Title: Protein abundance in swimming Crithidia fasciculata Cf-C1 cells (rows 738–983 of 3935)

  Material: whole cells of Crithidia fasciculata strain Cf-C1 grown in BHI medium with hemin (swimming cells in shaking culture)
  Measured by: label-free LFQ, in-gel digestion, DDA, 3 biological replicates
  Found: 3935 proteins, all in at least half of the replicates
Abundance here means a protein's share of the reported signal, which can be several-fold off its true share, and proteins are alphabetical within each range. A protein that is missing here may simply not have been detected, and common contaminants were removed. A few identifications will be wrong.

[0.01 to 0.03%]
  CFAC1_010005800 (proteasome beta-1 subunit, putative)
  CFAC1_010007800 (proteasome regulatory ATPase subunittcc1l8.3, putative)
  CFAC1_010014400 (Protein of unknown function (DUF962), putative)
  CFAC1_010014900 (hypothetical protein, conserved)
  CFAC1_010015200 (N-acyl-L-amino acid amidohydrolase, putative)
  CFAC1_010016200 (n-ethylmaleimide reductase-like protein)
  CFAC1_020006400 (ras-like small GTPases, putative)
  CFAC1_020015300 (hypothetical protein, conserved)
  CFAC1_020019900 (vacuolar ATPase subunit-like protein)
  CFAC1_020022300 (hypothetical protein, conserved)
  CFAC1_030005900 (calcium-translocating P-type ATPase)
  CFAC1_030015500 (hypothetical protein, conserved)
  CFAC1_030019200 (chaperone protein DNAj, putative)
  CFAC1_040008200 (hypothetical protein, conserved)
  CFAC1_040008400 (Amastin surface glycoprotein, putative)
  CFAC1_040010400 (folate/biopterin transporter, putative)
  CFAC1_040011400 (4F5 protein family/Zinc-binding, putative)
  CFAC1_040020300 (Ras-related protein RabX1, putative)
  CFAC1_040022000 (Protein of unknown function (DUF1861), putative)
  CFAC1_050010200 (long-chain-fatty-acid-CoA ligase, putative)
  CFAC1_050010900 (long-chain-fatty-acid-CoA ligase, putative)
  CFAC1_050011800 (tricarboxylate carrier, putative)
  CFAC1_050014900 (hypothetical protein, conserved)
  CFAC1_050022400 (hypothetical protein, conserved)
  CFAC1_050026100 (Rhodanese-like domain containing protein, putative)
  CFAC1_060009900 (GPR1/FUN34/yaaH family, putative)
  CFAC1_060010700 (hypothetical protein)
  CFAC1_060021100 (protein phosphatase 2C, putative)
  CFAC1_070011600 (3-methylcrotonoyl-CoA carboxylase beta subunit, putative)
  CFAC1_070012400 (Protein Associated with Differentiation, putative)
  CFAC1_070015000 (START domain containing protein, putative)
  CFAC1_070017600 (SEC61-like (pretranslocation process) protein, putative)
  CFAC1_080008700 (hypothetical protein, conserved)
  CFAC1_080014700 (P-type ATPase, putative)
  CFAC1_080021600 (cation-transporting ATPase, putative)
  CFAC1_090007000 (Tetratricopeptide repeat, putative)
  CFAC1_090007700 (peptidase T, putative, metallo-peptidase, ClanMH, family M20B)
  CFAC1_090010400 (hypothetical protein, conserved)
  CFAC1_090018300 (Amastin surface glycoprotein, putative)
  CFAC1_090023400 (Amastin surface glycoprotein, putative)
  CFAC1_100010200 (catalytic subunit of the vacuolar transporter chaperone 4, putative)
  CFAC1_100017500 (guanine deaminase, putative)
  CFAC1_100018100 (CPC cysteine peptidase, Clan CA, family C1, Cathepsin B-like)
  CFAC1_100019400 (Elongation factor Ts, mitochondrial, putative)
  CFAC1_100023800 (D-lactate dehydrogenase-like protein)
  CFAC1_110015100 (fatty acid elongase, putative)
  CFAC1_120007600 (Phosphotransferase enzyme family, putative)
  CFAC1_120008000 (eukaryotic translation initiation factor 1A, putative)
  CFAC1_120013100 (aspartate carbamoyltransferase, putative)
  CFAC1_120025200 (hypothetical protein, conserved)
  CFAC1_120026400 (hypothetical protein, conserved)
  CFAC1_120028100 (prohibitin)
  CFAC1_130007400 (acidocalcisomal pyrophosphatase)
  CFAC1_130011400 (proteasome regulatory non-ATP-ase subunit 5, putative)
  CFAC1_130016100 (WD40 repeats, putative)
  CFAC1_130020700 (adenylate kinase, putative)
  CFAC1_140007400 (serine/threonine protein phosphatase type 5, putative)
  CFAC1_140009500 (hypothetical protein, conserved)
  CFAC1_140016700 (hypothetical protein)
  CFAC1_140019600 (5-oxoprolinase, putative)
  CFAC1_140022300 (Mitochondrial carrier protein, putative)
  CFAC1_150010500 (pteridine reductase 1)
  CFAC1_150012200 (aldose 1-epimerase-like protein)
  CFAC1_150014200 (hypothetical protein, conserved)
  CFAC1_150016600 (ubiquitin-activating enzyme E1, putative)
  CFAC1_150017900 (oxidoreductase-like protein)
  CFAC1_150020000 (actin interacting protein-like protein)
  CFAC1_150032200 (vacuolar proton-ATPase-like protein, putative)
  CFAC1_160012500 (phosphoglycan beta 1,2 arabinosyltransferase)
  CFAC1_160014600 (proteasome regulatory non-ATPase subunit 6, putative)
  CFAC1_160016900 (hypothetical protein, conserved)
  CFAC1_160021300 (hypothetical protein, conserved)
  CFAC1_160025800 (RibD C-terminal domain containing protein, putative)
  CFAC1_160026000 (RibD C-terminal domain containing protein, putative)
  CFAC1_160029400 (hypothetical protein, conserved)
  CFAC1_160030400 (hypothetical protein, conserved)
  CFAC1_170007900 (mitogen-activated protein kinase kinase kinase, putative)
  CFAC1_170009500 (RNA binding protein, putative)
  CFAC1_170009600 (hypothetical protein, conserved)
  CFAC1_170012100 (metallo- peptidase, Clan MG, Family M24)
  CFAC1_170014700 (Aldo/keto reductase family, putative)
  CFAC1_170016800 (ABC transport system ATP-binding protein, putative)
  CFAC1_170019500 (AMP-binding enzyme, putative)
  CFAC1_170020000 (phenylalanyl-tRNA synthetase, putative)
  CFAC1_170028000 (axoneme central apparatus protein, putative)
  CFAC1_180013000 (cytidine triphosphate synthase, putative)
  CFAC1_180023900 (SMP-30/Gluconolaconase/LRE-like region containing protein, putative)
  CFAC1_180029200 (protein disulfide isomerase)
  CFAC1_190015900 (Mannitol dehydrogenase Rossmann domain/Mannitol dehydrogenase C-terminal domain containing protein, putative)
  CFAC1_190028700 (coatomer epsilon subunit, putative)
  CFAC1_190034800 (COP9 signalosome, subunit CSN8, putative)
  CFAC1_190041300 (AmmeMemoRadiSam system protein B, putative)
  CFAC1_200005800 (ATP-binding cassette protein subfamily C, member 1, putative)
  CFAC1_200011500 (Mycolic acid cyclopropane synthetase, putative)
  CFAC1_200015800 (5-histidylcysteine sulfoxide synthase, putative)
  CFAC1_200022900 (WD40 repeats, putative)
  CFAC1_200030400 (Asparaginase, putative)
  CFAC1_200031600 (aspartyl aminopeptidase, putative)
  CFAC1_200032800 (vacuolar protein sorting-associated protein 4)
  CFAC1_200035900 (inosine-adenosine-guanosine-nucleoside hydrolase, putative)
  CFAC1_210014300 (hypothetical protein, conserved)
  CFAC1_210023400 (hypothetical protein)
  CFAC1_210026100 (Autophagy protein Atg8 ubiquitin like, putative)
  CFAC1_210032700 (MSP (Major sperm protein) domain containing protein, putative)
  CFAC1_210038400 (translation initiation factor IF-2, putative)
  CFAC1_210039100 (transcription elongation factor-like protein)
  CFAC1_210041100 (hypothetical protein, conserved)
  CFAC1_210041600 (hypothetical protein, conserved)
  CFAC1_210041800 (hypothetical protein, conserved)
  CFAC1_210043200 (hypothetical protein, conserved)
  CFAC1_210044600 (beta prime cop protein, putative)
  CFAC1_220008500 (elongation factor, putative)
  CFAC1_220012800 (ATP-binding cassette protein subfamily B, member 1, putative)
  CFAC1_220014400 (epsin, putative)
  CFAC1_220015100 (hypothetical protein, conserved)
  CFAC1_220019800 (RNA recognition motif containing protein, putative)
  CFAC1_220025900 (hypothetical protein, conserved)
  CFAC1_220027200 (20S proteasome beta 6 subunit, putative)
  CFAC1_220039700 (proteasome regulatory ATPase subunit 2, putative)
  CFAC1_220045300 (ras-like small GTPases, putative)
  CFAC1_220045500 (ubiquitin-conjugating enzyme-like protein)
  CFAC1_230008600 (adenylate kinase, putative)
  CFAC1_230011400 (hypothetical protein, conserved)
  CFAC1_230012600 (hypothetical protein, conserved)
  CFAC1_230022100 (nucleolar GTP-binding protein, putative)
  CFAC1_230031000 (aminopeptidase, putative)
  CFAC1_230032000 (eukaryotic translation release factor, putative)
  CFAC1_230034400 (Diacylglycerol acyltransferase, putative)
  CFAC1_230037900 (WD domain, G-beta repeat, putative)
  CFAC1_230039600
  CFAC1_230040100 (cysteine desulfurase, putative)
  CFAC1_230043500 (glutaredoxin-like protein)
  CFAC1_240007200 (glutamine amidotransferase, putative)
  CFAC1_240011200 (Acetyltransferase (GNAT) family, putative)
  CFAC1_240011400 (Putative tRNA binding domain containing protein, putative)
  CFAC1_240012500 (proteasome regulatory ATPase subunit 1, putative)
  CFAC1_240021200 (farnesyl pyrophosphate synthase)
  CFAC1_240032600 (vacuolar ATP synthase subunit d, putative)
  CFAC1_240033800 (aspartate aminotransferase, putative)
  CFAC1_240036100 (NADH:flavin oxidoreductase / NADH oxidase family, putative)
  CFAC1_240037400 (oligosaccharyl transferase-like protein)
  CFAC1_240037600 (oligosaccharyl transferase-like protein)
  CFAC1_240038900 (hypothetical protein, conserved)
  CFAC1_240039500 (protein kinase, putative)
  CFAC1_240047900 (proliferative cell nuclear antigen (PCNA), putative)
  CFAC1_240048000 (phosphomevalonate kinase protein, putative)
  CFAC1_250006200 (Catalase/Catalase-related immune-responsive, putative)
  CFAC1_250010200 (nuclear protein family a (nop10p), putative)
  CFAC1_250013100 (CAP-Gly domain/CRAL/TRIO domain containing protein, putative)
  CFAC1_250022300 (Tetratricopeptide repeat/NMDA receptor-regulated protein 1, putative)
  CFAC1_250026600 (poly-zinc finger protein 2, putative)
  CFAC1_250026700 (universal minicircle sequence binding protein (UMSBP), putative)
  CFAC1_250034600 (tyrosine/nicotianamine family aminotransferase, putative)
  CFAC1_250035200 (tyrosine aminotransferase)
  CFAC1_250037300 (acid phosphatase, putative)
  CFAC1_260013000 (phosphoglucomutase, putative)
  CFAC1_260014300 (short chain dehydrogenase, putative)
  CFAC1_260015200 (Alanine racemase, N-terminal domain/Alanine racemase, C-terminal domain containing protein, putative)
  CFAC1_260018600 (hypothetical protein, conserved)
  CFAC1_260019100 (alkyldihydroxyacetonephosphate synthase)
  CFAC1_260019700 (2-hydroxy-3-oxopropionate reductase, putative)
  CFAC1_260021200 (hypothetical protein, conserved)
  CFAC1_260021500 (Rab-GTPase-TBC domain containing protein, putative)
  CFAC1_260022100 (phosphatase 2C, putative)
  CFAC1_260025400 (Phosphatidylinositol-specific phospholipase C, X domain/PDZ domain containing protein, putative)
  CFAC1_260028400 (amastin-like surface protein-like protein)
  CFAC1_260028600 (adenosine kinase-like protein)
  CFAC1_260029600 (p22 protein precursor, putative)
  CFAC1_260031300 (importin alpha, putative)
  CFAC1_260032700 (pyridoxal kinase, putative)
  CFAC1_260034200 (N-acyl-L-amino acid amidohydrolase, putative)
  CFAC1_260047400 (ADP-ribosylation factor-like protein)
  CFAC1_260049000 (tyrosine/dopa decarboxylase, putative (pseudogene))
  CFAC1_260049900 (reticulon domain protein, 22 kDa potentially aggravating protein (paple22))
  CFAC1_260052500 (chaperonin HSP60/CNP60, putative)
  CFAC1_260055800 (homoserine kinase, putative)
  CFAC1_260059800 (protein mkt1, putative)
  CFAC1_260062400 (hypothetical protein, conserved)
  CFAC1_270007500 (ubiquitin hydrolase, putative)
  CFAC1_270008800 (ATP-dependent RNA helicase, putative)
  CFAC1_270016300 (C2 domain containing protein, putative)
  CFAC1_270017400 (hypothetical protein)
  CFAC1_270024300 (N-acyl-L-amino acid amidohydrolase, putative)
  CFAC1_270035000 (hypothetical protein, conserved)
  CFAC1_270037700 (glutamamyl carboxypeptidase, putative)
  CFAC1_270049800 (Fungal tRNA ligase phosphodiesterase domain containing protein, putative)
  CFAC1_270052000 (ADP-ribosylation factor, putative)
  CFAC1_270052700 (HAD hydrolase, family IIA, putative)
  CFAC1_270057200 (hypothetical protein, conserved)
  CFAC1_270057700 (hypothetical protein, conserved)
  CFAC1_270059900 (DNA-directed RNA polymerase III subunit C1, putative)
  CFAC1_270061900 (hypothetical protein, conserved)
  CFAC1_270063200 (acetylornithine deacetylase (ArgE), putative)
  CFAC1_270065900 (Repressor of differentiation kinase 2, putative)
  CFAC1_270067200 (hypothetical protein, conserved)
  CFAC1_270068700 (methylcrotonoyl-coa carboxylase biotinylated subunitprotein-like protein)
  CFAC1_270069100 (protein kinase, putative)
  CFAC1_280021500 (hypothetical protein, conserved)
  CFAC1_280024000 (glutamine aminotransferase, putative)
  CFAC1_280024800 (mitogen activated protein kinase, putative)
  CFAC1_280028000 (3-ketoacyl-CoA reductase, putative)
  CFAC1_280028300 (peptidase m20/m25/m40 family-like protein)
  CFAC1_280048800 (proteasome regulatory ATPase subunit)
  CFAC1_280052000 (60S acidic ribosomal protein, putative)
  CFAC1_280057800 (VHS domain containing protein, putative)
  CFAC1_280060300 (ubiquinone biosynthesis methyltransferase, putative)
  CFAC1_280068600 (eukaryotic translation initation factor 4 gamma, putative)
  CFAC1_280075100 (similarity to endo-1-like protein)
  CFAC1_290006900 (adenine phosphoribosyltransferase)
  CFAC1_290014200 (type II (glutathione peroxidase-like) tryparedoxin peroxidase)
  CFAC1_290019100 (hypothetical protein, conserved)
  CFAC1_290022800 (prefoldin-like protein)
  CFAC1_290028200 (ascorbate peroxidase)
  CFAC1_290030200 (hypothetical protein, conserved)
  CFAC1_290038800 (hypothetical protein, conserved)
  CFAC1_290046300 (d-isomer specific 2-hydroxyacid dehydrogenase- like protein)
  CFAC1_290047300 (hypothetical protein, conserved)
  CFAC1_290054500 (protein phosphatase 2C-like protein)
  CFAC1_290055600 (ATP-dependent DNA helicase, putative)
  CFAC1_290057800 (regulatory subunit of protein kinase a-like protein)
  CFAC1_290064000 (DNA topoisomerase IB, large subunit)
  CFAC1_290064600 (ruvb-like 1 DNA helicase, putative)
  CFAC1_290072500 (Protein of unknown function (DUF1620), putative)
  CFAC1_290074500 (proteasome beta 7 subunit, putative)
  CFAC1_300007100 (pantothenate kinase subunit, putative)
  CFAC1_300009700 (Saccharopine dehydrogenase, putative)
  CFAC1_300016300 (hypothetical protein, conserved)
  CFAC1_300019000 (Amastin surface glycoprotein, putative)
  CFAC1_300021700 (p450 reductase, putative)
  CFAC1_300022700 (HAD hydrolase, family IIB, putative)
  CFAC1_300023600 (haloacid dehalogenase-like hydrolase-like protein)
  CFAC1_300023800 (haloacid dehalogenase-like hydrolase-like protein)
  CFAC1_300030200 (replication factor A, 51kDa subunit, putative)
  CFAC1_300033400 (Leucine Rich repeat, putative)
  CFAC1_300048300 (SPRY domain/HECT-domain (ubiquitin-transferase), putative)
  CFAC1_300051300 (hypothetical protein, conserved)
  CFAC1_300062900 (hypothetical protein, conserved)
  CFAC1_300064400 (ribosomal protein L32-like protein)
  CFAC1_300065700 (kinesin, putative)
  CFAC1_300079900 (chaperone protein DNAj, putative)
  CFAC1_300081000 (hypothetical protein, conserved)
  CFAC1_300082000 (riboflavin kinase/fmn adenylyltransferase-like protein)
  CFAC1_300088900 (proteasome beta 2 subunit, putative)
  CFAC1_300090700 (protein kinase A catalytic subunit isoform 2)
  CFAC1_300092800 (Protein of unknown function (DUF2009), putative)
  CFAC1_300106100 (Eukaryotic aspartyl protease, putative)